Title: LPE 0:0_18:2

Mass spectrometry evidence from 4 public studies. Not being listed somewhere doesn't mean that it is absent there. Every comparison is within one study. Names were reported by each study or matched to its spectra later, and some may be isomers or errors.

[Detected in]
* blood plasma (Homo sapiens) — 3 studies
* blood serum (Homo sapiens) — 1 study
* blood plasma (Mus musculus) — 1 study

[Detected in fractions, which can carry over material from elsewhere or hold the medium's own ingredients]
* platelets, platelet releasate (Homo sapiens) — 1 study